Title: PC 16:0_22:4;O

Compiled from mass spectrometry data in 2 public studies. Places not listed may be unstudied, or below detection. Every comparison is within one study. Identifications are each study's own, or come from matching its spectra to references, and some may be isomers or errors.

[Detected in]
- MDA-MB-231 cells (Homo sapiens)	1 study

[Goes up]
- 10 µM RSL3 vs DMSO, 2 h, in control shRNA cells, in human MDA-MB-231 breast cancer cells: 1.6-fold (n=3)

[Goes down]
- Zeb1 knockdown vs control shRNA, DMSO, 2 h, in human MDA-MB-231 breast cancer cells: 4.9-fold (n=3)
- Zeb1 knockdown vs control shRNA, 1 µM RSL3, 2 h, in human MDA-MB-231 breast cancer cells: 5.5-fold (n=3)